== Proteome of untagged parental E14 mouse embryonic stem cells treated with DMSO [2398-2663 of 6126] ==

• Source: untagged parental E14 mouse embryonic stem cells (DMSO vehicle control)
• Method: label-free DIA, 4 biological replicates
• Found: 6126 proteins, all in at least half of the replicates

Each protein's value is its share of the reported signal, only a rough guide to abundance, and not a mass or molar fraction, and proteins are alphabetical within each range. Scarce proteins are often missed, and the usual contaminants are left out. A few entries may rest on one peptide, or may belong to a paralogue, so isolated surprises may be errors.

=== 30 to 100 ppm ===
• Adenosine kinase (Adk) [P55264]
• Estradiol 17 beta-dehydrogenase 5 (Akr1c6) [P70694]
• Aflatoxin B1 aldehyde reductase member 2 (Akr7a2) [Q8CG76]
• E3 ubiquitin-protein ligase ARIH1 (Arih1) [Q9Z1K5]
• Outer mitochondrial transmembrane helix translocase (Atad1) [Q9D5T0]
• Autophagy-related protein 16-1 (Atg16l1) [Q8C0J2]
• V-type proton ATPase 116 kDa subunit a 1 (Atp6v0a1) [Q9Z1G4]
• BPTF-associated chromatin complex component 1 (Bacc1) [Q9DCT6]
• Basal cell adhesion molecule (Bcam) [Q9R069]
• Bcl-2-like protein 13 (Bcl2l13) [P59017]
• Calmodulin-regulated spectrin-associated protein 1 (Camsap1/Camsap3) [A2AHC3]
• Pre-mRNA-processing factor 17 (Cdc40) [Q9DC48]
• Coiled-coil-helix-coiled-coil-helix domain-containing protein 5 (Chchd5) [Q9CQP3]
• Coatomer subunit epsilon (Cope) [O89079]
• Ubiquinone biosynthesis monooxygenase COQ6, mitochondrial (Coq6) [Q8R1S0]
• Cytochrome c oxidase subunit 7A2-like, mitochondrial (Cox7a2l) [Q61387]
• Cytoplasmic tRNA 2-thiolation protein 2 (Ctu2) [Q3U308]
• DDB1- and CUL4-associated factor 12-like protein 1 (Dcaf12l1) [Q8CBW4]
• DnaJ homolog subfamily C member 11 (Dnajc11) [Q5U458]
• Ribosomal biogenesis protein LAS1L (Las1l) [A2BE28]
• E3 ubiquitin-protein ligase makorin-1 (Mkrn1) [Q9QXP6]
• Methylmalonyl-CoA mutase, mitochondrial (Mmut) [P16332]
• Diphosphomevalonate decarboxylase (Mvd) [Q99JF5]
• Mitotic-spindle organizing protein 2 (Mzt2) [Q9CQ25]
• Adaptin ear-binding coat-associated protein 2 (Necap2) [Q9D1J1]
• Negative elongation factor A (Nelfa) [Q8BG30]
• OCIA domain-containing protein 1 (Ociad1) [Q9CRD0]
• Osteoclast-stimulating factor 1 (Ostf1) [Q62422]
• Phosphatidylinositol-binding clathrin assembly protein (Picalm) [Q7M6Y3]
• Serine/threonine-protein kinase N1 (Pkn1) [P70268]
• 5'-3' exonuclease PLD3 (Pld3) [O35405]
• Bifunctional polynucleotide phosphatase/kinase (Pnkp) [Q9JLV6]
• Pyridoxine-5'-phosphate oxidase (Pnpo) [Q91XF0]
• DNA-directed RNA polymerase III subunit RPC7 (Polr3g) [Q6NXY9]
• Protein phosphatase methylesterase 1 (Ppme1) [Q8BVQ5]
• Protein PRRC1 (Prrc1) [Q3UPH1]
• PSME3-interacting protein (Psme3ip1) [Q91WE2]
• Pentatricopeptide repeat-containing protein 2, mitochondrial (Ptcd2) [Q8R3K3]
• E3 ubiquitin-protein ligase RNF114 (Rnf114) [Q9ET26]
• NAD-dependent protein deacetylase sirtuin-1 (Sirt1) [Q923E4]
• SWI/SNF-related matrix-associated actin-dependent regulator of chromatin subfamily D member 2 (Smarcd2) [Q99JR8]
• Transforming acidic coiled-coil-containing protein 3 (Tacc3) [Q9JJ11]
• FAST kinase domain-containing protein 4 (Tbrg4) [Q91YM4]
• Transcription factor EB (Tfeb) [Q9R210]
• Gamma-taxilin (Txlng) [Q8BHN1]
• Thioredoxin domain-containing protein 9 (Txndc9) [Q9CQ79]
• Deubiquitinating protein VCPIP1 (Vcpip1) [Q8CDG3]
• Zinc finger protein 26 (Zfp26/Zfp39) [P10076]
• Zinc finger protein 296 (Znf296) [E9Q6W4]
• Zinc finger protein 431 (Znf431/Zfp120) [E9QAG8]

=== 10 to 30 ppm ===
• Aladin (Aaas) [P58742]
• ADP-ribosylhydrolase ARH3 (Adprs) [Q8CG72]
• Apoptosis-enhancing nuclease (Aen) [Q9CZI9]
• Interferon-inducible protein AIM2 (Aim2) [Q91VJ1]
• Akirin-2 (Akirin2) [B1AXD8]
• Methylmalonate-semialdehyde/malonate-semialdehyde dehydrogenase [acylating], mitochondrial (Aldh6a1) [Q9EQ20]
• N-acetylglucosamine-6-phosphate deacetylase (Amdhd2) [Q8JZV7]
• Acylamino-acid-releasing enzyme (Apeh) [Q8R146]
• DCC-interacting protein 13-alpha (Appl1) [Q8K3H0]
• Rho GTPase-activating protein 1 (Arhgap1) [Q5FWK3]
• Armadillo repeat-containing protein 1 (Armc1) [Q9D7A8]
• Actin-related protein 2/3 complex subunit 1A (Arpc1a) [Q9R0Q6]
• cAMP-regulated phosphoprotein 19 (Arpp19/Ensa) [P56212]
• Activating transcription factor 7-interacting protein 1 (Atf7ip) [Q7TT18]
• Sodium/potassium-transporting ATPase subunit beta-3 (Atp1b3) [P97370]
• V-type proton ATPase subunit S1 (Atp6ap1) [Q9R1Q9]
• Ataxin-3 (Atxn3) [Q9CVD2]
• 2-oxoisovalerate dehydrogenase subunit alpha, mitochondrial (Bckdha) [P50136]
• BCLAF1 and THRAP3 family member 3 (Bclaf3) [A2AG58]
• RecQ-like DNA helicase BLM (Blm) [O88700]
• Nuclear nucleic acid-binding protein C1D (C1d) [O35473]
• Macrophage-capping protein (Capg) [P24452]
• Cystathionine beta-synthase (Cbs) [Q91WT9]
• Coiled-coil domain-containing protein 25 (Ccdc25) [Q78PG9]
• Coiled-coil domain-containing protein 9 (Ccdc9) [Q8VC31]
• Cyclin-H (Ccnh) [Q61458]
• Chromatin assembly factor 1 subunit B (Chaf1b) [Q9D0N7]
• Chromodomain-helicase-DNA-binding protein 1 (Chd1) [P40201]
• Chromodomain-helicase-DNA-binding protein 8 (Chd8) [Q09XV5]
• Serine/threonine-protein kinase Chk2 (Chek2) [Q9Z265]
• Charged multivesicular body protein 5 (Chmp5) [Q9D7S9]
• Cysteine and histidine-rich domain-containing protein 1 (Chordc1) [Q9D1P4]
• Chromatin accessibility complex protein 1 (Chrac1) [Q9JKP8]
• CLIP-associating protein 2 (Clasp2) [Q8BRT1]
• Clathrin interactor 1 (Clint1) [Q99KN9]
• Protein canopy homolog 4 (Cnpy4) [Q8BQ47]
• Coatomer subunit beta (Copb1) [Q9JIF7]
• Cleavage and polyadenylation specificity factor subunit 2 (Cpsf2) [O35218]
• Protein disulfide isomerase Creld2 (Creld2) [Q9CYA0]
• Teratocarcinoma-derived growth factor (Cripto) [P51865]
• Casein kinase I isoform epsilon (Csnk1e) [Q9JMK2]
• Cleavage stimulation factor subunit 1 (Cstf1) [Q99LC2]
• Cleavage stimulation factor subunit 3 (Cstf3) [Q99LI7]
• RNA polymerase II subunit A C-terminal domain phosphatase (Ctdp1) [Q7TSG2]
• RNA polymerase-associated protein CTR9 homolog (Ctr9) [Q62018]
• Cullin-3 (Cul3) [Q9JLV5]
• Cullin-5 (Cul5) [Q9D5V5]
• Coxsackievirus and adenovirus receptor homolog (Cxadr) [P97792]
• Cytoplasmic FMR1-interacting protein 1 (Cyfip1) [Q7TMB8]
• Lanosterol 14-alpha demethylase (Cyp51a1) [Q8K0C4]
• Lipoamide acyltransferase component of branched-chain alpha-keto acid dehydrogenase complex, mitochondrial (Dbt) [P53395]
• DDB1- and CUL4-associated factor 1 (Dcaf1) [Q80TR8]
• Deoxycytidine kinase (Dck) [P43346]
• Dynactin subunit 4 (Dctn4) [Q8CBY8]
• DET1- and DDB1-associated protein 1 (Dda1) [Q9D9Z5]
• Probable ATP-dependent RNA helicase DDX49 (Ddx49) [Q4FZF3]
• ATP-dependent RNA helicase DDX50 (Ddx50) [Q99MJ9]
• Dehydrogenase/reductase SDR family member 1 (Dhrs1) [Q99L04]
• Dehydrogenase/reductase SDR family member 4 (Dhrs4) [Q99LB2]
• Dystrophin (Dmd) [P11531]
• Segment polarity protein dishevelled homolog DVL-2 (Dvl2) [Q60838]
• Enhancer of mRNA-decapping protein 3 (Edc3) [Q8K2D3]
• Elongation factor-like GTPase 1 (Efl1) [Q8C0D5]
• Etoposide-induced protein 2.4 (Ei24) [Q61070]
• Probable RNA-binding protein EIF1AD (Eif1ad) [Q3THJ3]
• Eukaryotic translation initiation factor 3 subunit M (Eif3m) [Q99JX4]
• RNA polymerase II elongation factor ELL (Ell) [O08856]
• Ephrin type-B receptor 4 (Ephb4) [P54761]
• ELKS/Rab6-interacting/CAST family member 1 (Erc1) [Q99MI1]
• Protein FAM114A2 (Fam114a2) [Q8VE88]
• GRB2-associated-binding protein 1 (Gab1) [Q9QYY0]
• Large ribosomal subunit protein mL64 (Gadd45gip1) [Q9CR59]
• UDP-glucose 4-epimerase (Gale) [Q8R059]
• GTPase-activating protein and VPS9 domain-containing protein 1 (Gapvd1) [Q6PAR5]
• GRIP and coiled-coil domain-containing protein 1 (Gcc1) [Q9D4H2]
• Gem-associated protein 2 (Gemin2) [Q9CQQ4]
• ADP-ribosylation factor-binding protein GGA3 (Gga3) [Q8BMI3]
• DNA replication complex GINS protein PSF2 (Gins2) [Q9D600]
• Guanine nucleotide-binding protein subunit alpha-11 (Gna11/Gnaq) [P21278]
• Guanine nucleotide-binding protein G(i) subunit alpha-3 (Gnai3) [Q9DC51]
• N-acetylglucosamine-6-sulfatase (Gns) [Q8BFR4]
• Golgin subfamily A member 2 (Golga2) [Q921M4]
• Glutathione peroxidase 7 (Gpx7) [Q99LJ6]
• General transcription factor 3C polypeptide 5 (Gtf3c5) [Q8R2T8]
• Probable helicase with zinc finger domain (Helz) [Q6DFV5]
• Beta-hexosaminidase subunit alpha (Hexa) [P29416]
• High mobility group protein HMGI-C (Hmga2) [P52927]
• Hyaluronan mediated motility receptor (Hmmr) [Q00547]
• Isoleucine--tRNA ligase, mitochondrial (Iars2) [Q8BIJ6]
• Cation-independent mannose-6-phosphate receptor (Igf2r) [Q07113]
• KIF-binding protein (Kifbp) [Q6ZPU9]
• RNA polymerase-associated protein LEO1 (Leo1) [Q5XJE5]
• Lipoyl synthase, mitochondrial (Lias) [Q99M04]
• Leucine zipper protein 1 (Luzp1) [Q8R4U7]
• Protein LZIC (Lzic) [Q8K3C3]
• Mitotic spindle assembly checkpoint protein MAD2A (Mad2l1) [Q9Z1B5]
• Amine oxidase [flavin-containing] A (Maoa) [Q64133]
• Microtubule-associated protein 1 light chain 3 beta (Map1lc3b) [Q9CQV6]
• Dual specificity mitogen-activated protein kinase kinase 2 (Map2k2) [Q63932]
• Mitogen-activated protein kinase kinase kinase kinase 4 (Map4k4) [P97820]
• MAP7 domain-containing protein 1 (Map7d1) [A2AJI0]
• Serine/threonine-protein kinase greatwall (Mastl) [Q8C0P0]
• Mitochondrial antiviral-signaling protein (Mavs) [Q8VCF0]
• NAD-dependent malic enzyme, mitochondrial (Me2) [Q99KE1]
• Mediator of RNA polymerase II transcription subunit 20 (Med20) [Q9R0X0]
• Mediator of RNA polymerase II transcription subunit 4 (Med4) [Q9CQA5]
• Methionine aminopeptidase 1 (Metap1) [Q8BP48]
• Transport and Golgi organization protein 1 homolog (Mia3) [Q8BI84]
• Large ribosomal subunit protein mL44 (Mrpl44) [Q9CY73]
• Large ribosomal subunit protein mL62 (Mrpl58) [Q8R035]
• Small ribosomal subunit protein uS17m (Mrps17) [Q9CQE3]
• Small ribosomal subunit protein mS40 (Mrps18b) [Q99N84]
• Small ribosomal subunit protein bS21m (Mrps21) [P58059]
• Small ribosomal subunit protein uS3m (Mrps24) [Q9CQV5]
• Small ribosomal subunit protein uS7m (Mrps7) [Q80X85]
• Myotubularin-related protein 9 (Mtmr9) [Q9Z2D0]
• Metaxin-1 (Mtx1) [P47802]
• Myosin light chain kinase 3 (Mylk3/Mylk2) [Q3UIZ8]
• Unconventional myosin-XVIIIa (Myo18a) [Q9JMH9]
• N-alpha-acetyltransferase 30 (Naa30) [Q8CES0]
• N-alpha-acetyltransferase 38, NatC auxiliary subunit (Naa38) [Q9D2U5]
• H/ACA ribonucleoprotein complex non-core subunit NAF1 (Naf1) [Q3UMQ8]
• NADH dehydrogenase [ubiquinone] 1 beta subcomplex subunit 2, mitochondrial (Ndufb2) [Q9CPU2]
• BOS complex subunit NOMO1 (Nomo1) [Q6GQT9]
• Nucleolar protein 9 (Nop9) [Q8BMC4]
• Nuclear protein localization protein 4 homolog (Nploc4) [P60670]
• Nuclear respiratory factor 1 (Nrf1) [Q9WU00]
• Histone-lysine N-methyltransferase, H3 lysine-36 specific (Nsd1) [O88491]
• Non-structural maintenance of chromosomes element 3 homolog (Nsmce3) [Q9CPR8]
• 5'(3')-deoxyribonucleotidase, cytosolic type (Nt5c) [Q9JM14]
• Cytosolic Fe-S cluster assembly factor NUBP2 (Nubp2) [Q9R061]
• Diphosphoinositol polyphosphate phosphohydrolase 2 (Nudt4/Nudt3) [Q8R2U6]
• FMR1-interacting protein NUFIP1 (Nufip1) [Q9QXX8]
• Serine/threonine-protein kinase PAK 1 (Pak1/Pak2) [O88643]
• PAX-interacting protein 1 (Paxip1) [Q6NZQ4]
• Lymphokine-activated killer T-cell-originated protein kinase (Pbk) [Q9JJ78]
• Polycomb group RING finger protein 6 (Pcgf6) [Q99NA9]
• Plexin-B2 (Plxnb2) [B2RXS4]
• Purine nucleoside phosphorylase (Pnp) [P23492]
• DNA polymerase alpha catalytic subunit (Pola1) [P33609]
• DNA-directed RNA polymerase I subunit RPA2 (Polr1b) [P70700]
• Inorganic pyrophosphatase 2, mitochondrial (Ppa2) [Q91VM9]
• Peptidyl-prolyl cis-trans isomerase C (Ppic) [P30412]
• RING-type E3 ubiquitin-protein ligase PPIL2 (Ppil2) [Q9D787]
• Serine/threonine-protein phosphatase 4 regulatory subunit 1 (Ppp4r1) [Q8K2V1]
• Prolyl endopeptidase (Prep) [Q9QUR6]
• DNA primase large subunit (Prim2) [P33610]
• Protein arginine N-methyltransferase 3 (Prmt3) [Q922H1]
• Protein arginine N-methyltransferase 7 (Prmt7) [Q922X9]
• Prolyl-tRNA synthetase associated domain-containing protein 1 (Prorsd1) [Q9D820]
• Pre-mRNA-splicing factor 38B (Prpf38b) [Q80SY5]
• Protein PRRC2A (Prrc2a) [Q7TSC1]
• Small ribosomal subunit protein mS39 (Ptcd3) [Q14C51]
• Pseudouridylate synthase 7 homolog (Pus7) [Q91VU7]
• UPF0688 protein C1orf174 homolog (Q80WR5)
• Uncharacterized protein C19orf47 homolog (Q8R3Y5)
• Ashwin (Q922M7)
• Ras-related protein Rab-14 (Rab14) [Q91V41]
• Ras-related protein Rab-21 (Rab21) [P35282]
• Rab GTPase-binding effector protein 1 (Rabep1) [O35551]
• Rab GTPase-binding effector protein 2 (Rabep2) [Q91WG2]
• Ankycorbin (Rai14) [Q9EP71]
• Ran-binding protein 9 (Ranbp9) [P69566]
• RNA-binding protein 5 (Rbm5) [Q91YE7]
• RNA-binding motif protein, X chromosome (Rbmx) [Q9WV02]
• RNA exonuclease 4 (Rexo4) [Q6PAQ4]
• Replication factor C subunit 1 (Rfc1) [P35601]
• E3 ubiquitin-protein ligase BRE1A (Rnf20) [Q5DTM8]
• E3 ubiquitin-protein ligase RNF213 (Rnf213) [E9Q555]
• E3 ubiquitin-protein ligase BRE1B (Rnf40) [Q3U319]
• Ribonuclease P protein subunit p40 (Rpp40) [Q8R1F9]
• Sal-like protein 3 (Sall3/Sall4/Sall1) [Q62255]
• Retinoid-inducible serine carboxypeptidase (Scpep1) [Q920A5]
• Semaphorin-4B (Sema4b) [Q62179]
• Structural maintenance of chromosomes flexible hinge domain-containing protein 1 (Smchd1) [Q6P5D8]
• Synaptosomal-associated protein 29 (Snap29) [Q9ERB0]
• Sorting nexin-8 (Snx8) [Q8CFD4]
• Spermatogenesis-associated serine-rich protein 2 (Spats2) [Q8K1N4]
• Signal recognition particle receptor subunit alpha (Srpra) [Q9DBG7]
• Cohesin subunit SA-1 (Stag1) [Q9D3E6]
• Serine/threonine-protein kinase 26 (Stk26/Stk24/Stk25) [Q99JT2]
• Spermatid perinuclear RNA-binding protein (Strbp) [Q91WM1]
• Syntaxin-3 (Stx3) [Q64704]
• Syntaxin-4 (Stx4) [P70452]
• Suppressor of fused homolog (Sufu) [Q9Z0P7]
• SURP and G-patch domain-containing protein 1 (Sugp1) [Q8CH02]
• SUN domain-containing protein 1 (Sun1) [Q9D666]
• Switch-associated protein 70 (Swap70) [Q6A028]
• Protein TASOR (Tasor) [Q69ZR9]
• TBC1 domain family member 13 (Tbc1d13) [Q8R3D1]
• TBC1 domain family member 8B (Tbc1d8b) [A3KGB4]
• THO complex subunit 7 homolog (Thoc7) [Q7TMY4]
• Mitochondrial import inner membrane translocase subunit Tim10 (Timm10) [P62073]
• Mitochondrial import inner membrane translocase subunit Tim8 A (Timm8a1) [Q9WVA2]
• TERF1-interacting nuclear factor 2 (Tinf2) [Q9QXG9]
• TIMELESS-interacting protein (Tipin) [Q91WA1]
• Triokinase/FMN cyclase (Tkfc) [Q8VC30]
• Transmembrane emp24 domain-containing protein 9 (Tmed9) [Q99KF1]
• TRIO and F-actin-binding protein (Triobp) [Q99KW3]
• tRNA methyltransferase 10 homolog C (Trmt10c) [Q3UFY8]
• tRNA (uracil-5-)-methyltransferase homolog A (Trmt2a) [Q8BNV1]
• Tetratricopeptide repeat protein 5 (Ttc5) [Q99LG4]
• Thioredoxin reductase 2, mitochondrial (Txnrd2/Txnrd1) [Q9JLT4]
• Ubiquitin-like modifier-activating enzyme 6 (Uba6) [Q8C7R4]
• Ubiquitin-conjugating enzyme E2 S (Ube2s) [Q921J4]
• Ubiquitin-like domain-containing CTD phosphatase 1 (Ublcp1) [Q8BGR9]
• UBX domain-containing protein 7 (Ubxn7) [Q6P5G6]
• Ubiquitin recognition factor in ER-associated degradation protein 1 (Ufd1) [P70362]
• Unconventional prefoldin RPB5 interactor (Uri1) [Q3TLD5]
• Upstream stimulatory factor 1 (Usf1) [Q61069]
• Zinc finger CCCH domain-containing protein 14 (Zc3h14) [Q8BJ05]
• Zinc finger CCCH domain-containing protein 4 (Zc3h4) [Q6ZPZ3]
• AN1-type zinc finger protein 1 (Zfand1) [Q8BFR6]
• Zinc finger CCCH-type with G patch domain-containing protein (Zgpat) [Q8VDM1]
• Zinc finger protein ZIC 2 (Zic2) [Q62520]
• Zinc finger and SCAN domain-containing protein 10 (Zscan10) [Q3URR7]